# MTMR9 (Myotubularin phosphatase domain-containing protein) in Gallus gallus

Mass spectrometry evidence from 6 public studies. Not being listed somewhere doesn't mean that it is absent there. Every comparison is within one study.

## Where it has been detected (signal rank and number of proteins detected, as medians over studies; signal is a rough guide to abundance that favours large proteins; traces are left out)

  brain [rank 2000 of 6300 (1 study)]
  midbrain [rank 2000 of 5800 (1 study)]
  bursa of Fabricius (Gallus gallus with Reticuloendotheliosis virus) [rank 2900 of 5600 (1 study)]
  chondrogenic micromass culture [rank 3000 of 5900 (1 study)]
  liver [rank 3100 of 5300 (1 study)]
  DT40 cells [rank 3700 of 6100 (1 study)]

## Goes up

  day 15 vs day 1 of chondrogenic culture — chondrogenic micromass cultures from chicken embryonic limb bud chondroprogenitor cells — 1.6-fold (n=3)
  day 6 vs day 1 of chondrogenic culture — chondrogenic micromass cultures from chicken embryonic limb bud chondroprogenitor cells — 1.5-fold (n=3)